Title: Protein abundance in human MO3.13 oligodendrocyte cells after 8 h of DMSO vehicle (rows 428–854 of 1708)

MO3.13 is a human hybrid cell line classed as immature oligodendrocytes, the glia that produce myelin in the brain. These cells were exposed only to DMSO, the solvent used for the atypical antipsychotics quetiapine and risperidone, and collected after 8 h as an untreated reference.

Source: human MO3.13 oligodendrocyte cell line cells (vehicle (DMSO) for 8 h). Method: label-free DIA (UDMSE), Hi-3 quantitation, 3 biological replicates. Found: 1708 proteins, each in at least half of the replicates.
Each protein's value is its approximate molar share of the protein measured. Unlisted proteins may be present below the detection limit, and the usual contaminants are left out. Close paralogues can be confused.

428. PMPCB [O75439]; 580 ppm
429. GOT2 [P00505]; 580 ppm
430. RPS19 [P39019]; 580 ppm
431. CCNK [O75909]; 570 ppm
432. PA2G4 [Q9UQ80]; 570 ppm
433. SF3A1 [Q15459]; 570 ppm
434. RPN2 [P04844]; 570 ppm
435. EIF3B [P55884]; 570 ppm
436. CELF2 [O95319]; 560 ppm
437. EMD [P50402]; 560 ppm
438. EIF4G2 [P78344]; 560 ppm
439. WDR18 [Q9BV38]; 560 ppm
440. ZNF326 [Q5BKZ1]; 560 ppm
441. NUP107 [P57740]; 560 ppm
442. SPTAN1 [Q13813]; 560 ppm
443. GNAT2 [P19087]; 560 ppm
444. SAP18 [O00422]; 550 ppm
445. NEFM [P07197]; 550 ppm
446. QKI [Q96PU8]; 550 ppm
447. PLOD1 [Q02809]; 550 ppm
448. PDLIM3 [Q53GG5]; 550 ppm
449. PDS5B [Q9NTI5]; 550 ppm
450. RPS29 [P62273]; 550 ppm
451. PRRG4 [Q9BZD6]; 550 ppm
452. ANKRA2 [Q9H9E1]; 550 ppm
453. UQCRC1 [P31930]; 550 ppm
454. PNN [Q9H307]; 540 ppm
455. MTA2 [O94776]; 540 ppm
456. RPL27A [P46776]; 540 ppm
457. RPL26/RPL26L1 [P61254]; 540 ppm
458. GLO1 [Q04760]; 540 ppm
459. MCM4 [P33991]; 540 ppm
460. ITGB1 [P05556]; 530 ppm
461. HSD17B12 [Q53GQ0]; 530 ppm
462. TPT1 [P13693]; 530 ppm
463. SCCPDH [Q8NBX0]; 530 ppm
464. RBM25 [P49756]; 530 ppm
465. UBTF [P17480]; 530 ppm
466. SF3B6 [Q9Y3B4]; 530 ppm
467. NUP98 [P52948]; 530 ppm
468. PRKAR2A [P13861]; 530 ppm
469. ERLIN2 [O94905]; 530 ppm
470. PABPN1 [Q86U42]; 530 ppm
471. PSMD1 [Q99460]; 530 ppm
472. MSH6 [P52701]; 530 ppm
473. SMARCA4 [P51532]; 530 ppm
474. YBX1 [P67809]; 530 ppm
475. PCNA [P12004]; 530 ppm
476. MSN [P26038]; 520 ppm
477. U2AF2 [P26368]; 520 ppm
478. BANF1 [O75531]; 520 ppm
479. SMARCA5 [O60264]; 520 ppm
480. RAB7A [P51149]; 520 ppm
481. SUPT5H [O00267]; 520 ppm
482. STRBP [Q96SI9]; 510 ppm
483. TARDBP [Q13148]; 510 ppm
484. RAB5C [P51148]; 510 ppm
485. BOP1 [Q14137]; 510 ppm
486. SMPD4 [Q9NXE4]; 510 ppm
487. NHP2 [Q9NX24]; 510 ppm
488. SMARCA1 [P28370]; 510 ppm
489. DDB1 [Q16531]; 510 ppm
490. GTPBP4 [Q9BZE4]; 510 ppm
491. FN1 [P02751]; 510 ppm
492. MSH2 [P43246]; 500 ppm
493. WDR36 [Q8NI36]; 500 ppm
494. UBA1 [P22314]; 500 ppm
495. TRIP12 [Q14669]; 500 ppm
496. TIMM44 [O43615]; 500 ppm
497. SF3A3 [Q12874]; 500 ppm
498. SUPT16H [Q9Y5B9]; 500 ppm
499. DNAJB4 [Q9UDY4]; 500 ppm
500. RCC2 [Q9P258]; 490 ppm
501. AAAS [Q9NRG9]; 490 ppm
502. KATNAL1 [Q9BW62]; 490 ppm
503. ABCA13 [Q86UQ4]; 490 ppm
504. CAND1 [Q86VP6]; 490 ppm
505. PSMD2 [Q13200]; 490 ppm
506. THOC3 [Q96J01]; 490 ppm
507. PDCD11 [Q14690]; 490 ppm
508. SUMO1 [P63165]; 490 ppm
509. TARS1 [P26639]; 490 ppm
510. ANXA2 [P07355]; 490 ppm
511. RBM4 [Q9BWF3]; 490 ppm
512. NDRG4 [Q9ULP0]; 480 ppm
513. TUBAL3 [A6NHL2]; 480 ppm
514. EIF3A [Q14152]; 480 ppm
515. DKC1 [O60832]; 480 ppm
516. YWHAZ [P63104]; 480 ppm
517. NUP133 [Q8WUM0]; 480 ppm
518. OAT [P04181]; 480 ppm
519. CDK1/FYN/CDK5 [P06493]; 480 ppm
520. BZW1 [Q7L1Q6]; 470 ppm
521. LRPPRC [P42704]; 470 ppm
522. TRA2B [P62995]; 470 ppm
523. PKLR [P30613]; 470 ppm
524. ACLY [P53396]; 470 ppm
525. ATP2A2 [P16615]; 470 ppm
526. MTA1 [Q13330]; 470 ppm
527. QARS1 [P47897]; 470 ppm
528. LUC7L2 [Q9Y383]; 460 ppm
529. PSMD12 [O00232]; 460 ppm
530. SMARCA2 [P51531]; 460 ppm
531. SMARCD1 [Q96GM5]; 460 ppm
532. ERH [P84090]; 460 ppm
533. HNRNPC [P07910]; 460 ppm
534. SNRPC [P09234]; 460 ppm
535. EIF3G [O75821]; 460 ppm
536. SNRPA1 [P09661]; 460 ppm
537. SNRPD2 [P62316]; 460 ppm
538. NCLN [Q969V3]; 450 ppm
539. PGK1 [P00558]; 450 ppm
540. RPL8 [P62917]; 450 ppm
541. CLTCL1 [P53675]; 450 ppm
542. PSMC5 [P62195]; 450 ppm
543. CKAP4 [Q07065]; 450 ppm
544. SMC3 [Q9UQE7]; 440 ppm
545. NUP50 [Q9UKX7]; 440 ppm
546. VASP [P50552]; 440 ppm
547. DAZAP1 [Q96EP5]; 440 ppm
548. GAR1 [Q9NY12]; 440 ppm
549. SRRM2 [Q9UQ35]; 440 ppm
550. DDX27 [Q96GQ7]; 440 ppm
551. EPRS1 [P07814]; 440 ppm
552. DCTN5 [Q9BTE1]; 440 ppm
553. RECQL [P46063]; 440 ppm
554. CBX3 [Q13185]; 440 ppm
555. RPS15A [P62244]; 440 ppm
556. KIFC1 [Q9BW19]; 440 ppm
557. Q56UQ5 (TPT1-like protein); 440 ppm
558. HMOX2 [P30519]; 430 ppm
559. DNAJA2 [O60884]; 430 ppm
560. SRSF9 [Q13242]; 430 ppm
561. RPS28 [P62857]; 430 ppm
562. ILK [Q13418]; 430 ppm
563. IMMT [Q16891]; 430 ppm
564. PPP2R1A/PPP2R1B [P30153]; 420 ppm
565. ELAC2 [Q9BQ52]; 420 ppm
566. H1-0 [P07305]; 420 ppm
567. CIRBP [Q14011]; 420 ppm
568. SLC3A2 [P08195]; 420 ppm
569. MYL1/MYL3 [P05976]; 420 ppm
570. KTN1 [Q86UP2]; 420 ppm
571. H2BC19P/H2BC20P [Q6DRA6]; 410 ppm
572. GPX7 [Q96SL4]; 410 ppm
573. LPCAT1 [Q8NF37]; 410 ppm
574. SNRPA [P09012]; 410 ppm
575. NCOA5 [Q9HCD5]; 410 ppm
576. ATP6V1C1 [P21283]; 410 ppm
577. COX4I1 [P13073]; 410 ppm
578. EIF4A2 [Q14240]; 410 ppm
579. PSMA5 [P28066]; 410 ppm
580. CCAR2 [Q8N163]; 410 ppm
581. FEN1 [P39748]; 410 ppm
582. HAT1 [O14929]; 410 ppm
583. PELP1 [Q8IZL8]; 410 ppm
584. S100A11 [P31949]; 400 ppm
585. MYL12B/MYL12A/MYL9 [O14950]; 400 ppm
586. MIF [P14174]; 400 ppm
587. PSAP [P07602]; 400 ppm
588. DYNLL1 [P63167]; 400 ppm
589. PSMC4 [P43686]; 400 ppm
590. GSTP1 [P09211]; 400 ppm
591. SMARCC1 [Q92922]; 400 ppm
592. TPI1 [P60174]; 400 ppm
593. SRP9 [P49458]; 400 ppm
594. SNRPB/SNRPN [P14678]; 400 ppm
595. TMEM205 [Q6UW68]; 400 ppm
596. TRMT112 [Q9UI30]; 400 ppm
597. HMGB2 [P26583]; 390 ppm
598. NASP [P49321]; 390 ppm
599. ACTL6A [O96019]; 390 ppm
600. RPS10/RPS10P5 [P46783]; 390 ppm
601. BRIX1 [Q8TDN6]; 390 ppm
602. RPS23 [P62266]; 390 ppm
603. UTP18 [Q9Y5J1]; 380 ppm
604. YWHAG [P61981]; 380 ppm
605. HDLBP [Q00341]; 380 ppm
606. PSMA6 [P60900]; 380 ppm
607. PRPF31 [Q8WWY3]; 380 ppm
608. PPP2CA/PPP2CB [P67775]; 380 ppm
609. API5 [Q9BZZ5]; 380 ppm
610. RPS21 [P63220]; 380 ppm
611. CPSF6 [Q16630]; 380 ppm
612. RRP1B [Q14684]; 380 ppm
613. RPS15 [P62841]; 370 ppm
614. DBN1 [Q16643]; 370 ppm
615. RAB2B [Q8WUD1]; 370 ppm
616. CHCHD2P9/CHCHD2 [Q5T1J5]; 370 ppm
617. BZW2 [Q9Y6E2]; 370 ppm
618. TPM1 [P09493]; 370 ppm
619. UHRF1 [Q96T88]; 370 ppm
620. TPX2 [Q9ULW0]; 370 ppm
621. PTBP2 [Q9UKA9]; 370 ppm
622. RRP12 [Q5JTH9]; 370 ppm
623. SCAF4 [O95104]; 370 ppm
624. WDR82 [Q6UXN9]; 360 ppm
625. ATP2B1 [P20020]; 360 ppm
626. H1-10 [Q92522]; 360 ppm
627. LCK [P06239]; 360 ppm
628. EMG1 [Q92979]; 360 ppm
629. TECR [Q9NZ01]; 350 ppm
630. FAF2 [Q96CS3]; 350 ppm
631. YWHAE [P62258]; 350 ppm
632. SKP1 [P63208]; 350 ppm
633. SEPTIN11 [Q9NVA2]; 350 ppm
634. RPL7L1 [Q6DKI1]; 350 ppm
635. SPARC [P09486]; 350 ppm
636. VDAC2 [P45880]; 350 ppm
637. CILK1 [Q9UPZ9]; 350 ppm
638. APMAP [Q9HDC9]; 350 ppm
639. SNRNP40 [Q96DI7]; 340 ppm
640. SEC61A1 [P61619]; 340 ppm
641. CYP51A1 [Q16850]; 340 ppm
642. PLOD3 [O60568]; 340 ppm
643. NUP155 [O75694]; 340 ppm
644. XPO1 [O14980]; 340 ppm
645. ZNF512 [Q96ME7]; 340 ppm
646. KRR1 [Q13601]; 340 ppm
647. MPG [P29372]; 340 ppm
648. SRRT [Q9BXP5]; 340 ppm
649. CSTF3 [Q12996]; 340 ppm
650. NOLC1 [Q14978]; 340 ppm
651. DDX47 [Q9H0S4]; 340 ppm
652. YWHAB [P31946]; 340 ppm
653. EXOSC6 [Q5RKV6]; 340 ppm
654. CTBP1 [Q13363]; 340 ppm
655. EBNA1BP2 [Q99848]; 340 ppm
656. MCM2 [P49736]; 340 ppm
657. SLC25A6 [P12236]; 340 ppm
658. PPAN [Q9NQ55]; 340 ppm
659. DNAJC9 [Q8WXX5]; 340 ppm
660. DDX50 [Q9BQ39]; 330 ppm
661. MYCBP [Q99417]; 330 ppm
662. SRP14 [P37108]; 330 ppm
663. SYMPK [Q92797]; 330 ppm
664. PES1 [O00541]; 330 ppm
665. SPTBN1 [Q01082]; 330 ppm
666. LSM8 [O95777]; 330 ppm
667. SHMT2 [P34897]; 330 ppm
668. RAP2A [P10114]; 330 ppm
669. ACSL3 [O95573]; 330 ppm
670. RPA1 [P27694]; 330 ppm
671. ATP2A3 [Q93084]; 330 ppm
672. GLYR1 [Q49A26]; 320 ppm
673. IGF2BP3 [O00425]; 320 ppm
674. PSMD6 [Q15008]; 320 ppm
675. NOP9 [Q86U38]; 320 ppm
676. IQGAP1 [P46940]; 320 ppm
677. RPL18A [Q02543]; 320 ppm
678. CNN3 [Q15417]; 320 ppm
679. DSTN [P60981]; 320 ppm
680. TSFM [P43897]; 320 ppm
681. THOC2 [Q8NI27]; 320 ppm
682. TBL3 [Q12788]; 320 ppm
683. HNRNPUL1 [Q9BUJ2]; 320 ppm
684. CTNND1 [O60716]; 320 ppm
685. NUP93 [Q8N1F7]; 310 ppm
686. SSB [P05455]; 310 ppm
687. PNMA8A [Q86V59]; 310 ppm
688. TXNDC12 [O95881]; 310 ppm
689. RPL35A [P18077]; 310 ppm
690. HSPA1L [P34931]; 310 ppm
691. HSPA4 [P34932]; 310 ppm
692. SEC11A [P67812]; 310 ppm
693. NIP7 [Q9Y221]; 310 ppm
694. PAICS [P22234]; 310 ppm
695. UTP15 [Q8TED0]; 310 ppm
696. NUP205 [Q92621]; 300 ppm
697. RFC5 [P40937]; 300 ppm
698. PDHB [P11177]; 300 ppm
699. RBMXL3 [Q8N7X1]; 300 ppm
700. LUC7L3 [O95232]; 300 ppm
701. EDC3 [Q96F86]; 300 ppm
702. G3BP2 [Q9UN86]; 300 ppm
703. MCM6 [Q14566]; 300 ppm
704. ECHS1 [P30084]; 290 ppm
705. RPL36 [Q9Y3U8]; 290 ppm
706. DNAJA1 [P31689]; 290 ppm
707. PSIP1 [O75475]; 290 ppm
708. PLCH1 [Q4KWH8]; 290 ppm
709. MRPL28 [Q13084]; 290 ppm
710. HADH [Q16836]; 290 ppm
711. ILVBL [A1L0T0]; 290 ppm
712. NUMA1 [Q14980]; 290 ppm
713. SRSF10 [O75494]; 290 ppm
714. ACO2 [Q99798]; 290 ppm
715. DNAJB11 [Q9UBS4]; 290 ppm
716. ATAD3B [Q5T9A4]; 290 ppm
717. HSD17B10 [Q99714]; 290 ppm
718. STT3A [P46977]; 290 ppm
719. RTCB [Q9Y3I0]; 290 ppm
720. CTSD [P07339]; 290 ppm
721. TBL2 [Q9Y4P3]; 290 ppm
722. ST13/ST13P5 [P50502]; 280 ppm
723. ERP44 [Q9BS26]; 280 ppm
724. KIF22 [Q14807]; 280 ppm
725. GRHL2 [Q6ISB3]; 280 ppm
726. RPS14 [P62263]; 280 ppm
727. MYL6 [P60660]; 280 ppm
728. EIF4B [P23588]; 280 ppm
729. ALDH18A1 [P54886]; 280 ppm
730. HSP90AA4P [Q58FG1]; 280 ppm
731. RRM1 [P23921]; 280 ppm
732. BIN1 [O00499]; 280 ppm
733. EIF4H [Q15056]; 280 ppm
734. SUB1 [P53999]; 280 ppm
735. CDV3 [Q9UKY7]; 280 ppm
736. IMP3 [Q9NV31]; 270 ppm
737. RPL13A/RPL13AP3 [P40429]; 270 ppm
738. UTP14A [Q9BVJ6]; 270 ppm
739. PRPF6 [O94906]; 270 ppm
740. MTREX [P42285]; 270 ppm
741. PRDX4 [Q13162]; 270 ppm
742. LIG3 [P49916]; 270 ppm
743. INA [Q16352]; 270 ppm
744. GRWD1 [Q9BQ67]; 270 ppm
745. UBE2G2 [P60604]; 270 ppm
746. RBM28 [Q9NW13]; 270 ppm
747. ATP5PD [O75947]; 270 ppm
748. TMEM263 [Q8WUH6]; 270 ppm
749. NIFK [Q9BYG3]; 270 ppm
750. CROCC [Q5TZA2]; 270 ppm
751. LZIC [Q8WZA0]; 270 ppm
752. CCDC86 [Q9H6F5]; 270 ppm
753. PABPC1L [Q4VXU2]; 270 ppm
754. CAP1 [Q01518]; 270 ppm
755. RPA2 [P15927]; 270 ppm
756. SON [P18583]; 260 ppm
757. NPEPPS [P55786]; 260 ppm
758. PGRMC1 [O00264]; 260 ppm
759. TUBA1B [P68363]; 260 ppm
760. ZER1 [Q7Z7L7]; 260 ppm
761. PIMREG [Q9BSJ6]; 260 ppm
762. SAFB2 [Q14151]; 260 ppm
763. DDAH1 [O94760]; 260 ppm
764. GART [P22102]; 260 ppm
765. GARS1 [P41250]; 260 ppm
766. NRXN3/CBR4 [Q9Y4C0]; 260 ppm
767. FKBP4 [Q02790]; 260 ppm
768. RAB1C [Q92928]; 260 ppm
769. CUTA [O60888]; 260 ppm
770. TXN [P10599]; 260 ppm
771. UBE2L3 [P68036]; 260 ppm
772. CLPX [O76031]; 260 ppm
773. LONP1 [P36776]; 260 ppm
774. LGALS1 [P09382]; 260 ppm
775. ETFA [P13804]; 260 ppm
776. RALYL [Q86SE5]; 250 ppm
777. SART1 [O43290]; 250 ppm
778. ATIC [P31939]; 250 ppm
779. CALD1 [Q05682]; 250 ppm
780. TMED10 [P49755]; 250 ppm
781. PSMB4 [P28070]; 250 ppm
782. TMX1 [Q9H3N1]; 250 ppm
783. PRDX2 [P32119]; 250 ppm
784. ACTN4 [O43707]; 250 ppm
785. PABPC1 [P11940]; 250 ppm
786. RHOA/RHOC [P61586]; 250 ppm
787. ARHGDIA [P52565]; 250 ppm
788. FKBP10 [Q96AY3]; 250 ppm
789. PGAM4 [Q8N0Y7]; 250 ppm
790. TCOF1 [Q13428]; 250 ppm
791. CFL1 [P23528]; 250 ppm
792. RHOB [P62745]; 250 ppm
793. UGGT1 [Q9NYU2]; 250 ppm
794. NUP35 [Q8NFH5]; 250 ppm
795. AGPS [O00116]; 250 ppm
796. CTNNAL1 [Q9UBT7]; 250 ppm
797. SCP2 [P22307]; 240 ppm
798. UTP20 [O75691]; 240 ppm
799. TBL1XR1 [Q9BZK7]; 240 ppm
800. PGAM1 [P18669]; 240 ppm
801. DDX49 [Q9Y6V7]; 240 ppm
802. CNN2 [Q99439]; 240 ppm
803. NARS1 [O43776]; 240 ppm
804. TCEA1 [P23193]; 240 ppm
805. PSMD3 [O43242]; 240 ppm
806. ALDH2 [P05091]; 240 ppm
807. RPL19 [P84098]; 240 ppm
808. MRPL57 [Q9BQC6]; 240 ppm
809. RNF2 [Q99496]; 240 ppm
810. FTSJ3 [Q8IY81]; 240 ppm
811. UTP4 [Q969X6]; 230 ppm
812. CSDE1 [O75534]; 230 ppm
813. NRBP1 [Q9UHY1]; 230 ppm
814. CALM1/CALM2/CALM3 [P0DP23]; 230 ppm
815. POFUT1 [Q9H488]; 230 ppm
816. KIF2C [Q99661]; 230 ppm
817. NDUFB10 [O96000]; 230 ppm
818. CHTOP [Q9Y3Y2]; 230 ppm
819. PBRM1 [Q86U86]; 230 ppm
820. ACTR3/ACTR3C [P61158]; 230 ppm
821. CPNE3/CPNE4 [O75131]; 230 ppm
822. LSM4 [Q9Y4Z0]; 230 ppm
823. PSMC6 [P62333]; 230 ppm
824. MT-CO2 [P00403]; 230 ppm
825. LSM7 [Q9UK45]; 230 ppm
826. MRE11 [P49959]; 230 ppm
827. PSMA2 [P25787]; 220 ppm
828. CRNKL1 [Q9BZJ0]; 220 ppm
829. LMAN1 [P49257]; 220 ppm
830. ARL6IP5 [O75915]; 220 ppm
831. DNAJB1 [P25685]; 220 ppm
832. RCN3 [Q96D15]; 220 ppm
833. TMED9 [Q9BVK6]; 220 ppm
834. NUP153 [P49790]; 220 ppm
835. DHX8 [Q14562]; 210 ppm
836. ECH1 [Q13011]; 210 ppm
837. TMEM109 [Q9BVC6]; 210 ppm
838. DPYSL2 [Q16555]; 210 ppm
839. URB1 [O60287]; 210 ppm
840. CPSF1 [Q10570]; 210 ppm
841. SEH1L [Q96EE3]; 210 ppm
842. TPM2 [P07951]; 210 ppm
843. HNRNPUL2 [Q1KMD3]; 210 ppm
844. MOGS [Q13724]; 210 ppm
845. SLC25A3 [Q00325]; 210 ppm
846. DDX23 [Q9BUQ8]; 210 ppm
847. IPO7 [O95373]; 210 ppm
848. AQR [O60306]; 210 ppm
849. ACADVL [P49748]; 210 ppm
850. DHCR24 [Q15392]; 210 ppm
851. SMU1 [Q2TAY7]; 200 ppm
852. PFDN2 [Q9UHV9]; 200 ppm
853. ORC5 [O43913]; 200 ppm
854. TOMM70 [O94826]; 200 ppm